**NGLY1 – Peptide-N(4)-(N-acetyl-beta-glucosaminyl)asparagine amidase, Gallus gallus**

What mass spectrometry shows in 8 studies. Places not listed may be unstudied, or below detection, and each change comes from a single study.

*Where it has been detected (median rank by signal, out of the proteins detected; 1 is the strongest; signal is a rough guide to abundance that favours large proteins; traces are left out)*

chondrogenic micromass culture: no. 2000 of 5900 (1 study)
DT40 cells: no. 2300 of 5100 (2 studies, 1900 to 2600)
bursa of Fabricius (Gallus gallus with Reticuloendotheliosis virus): no. 2600 of 5600 (1 study)
liver: no. 2700 of 5300 (1 study)
midbrain: no. 2900 of 5800 (1 study)
brain: no. 3100 of 6300 (1 study)

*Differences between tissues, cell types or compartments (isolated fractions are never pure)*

Gallus gallus embryo cells; migrasomes (collagen) vs cell body: 1.5× lower (n=3)
Gallus gallus embryo cells; migrasomes (trypsin) vs cell body: 1.4× lower (n=2)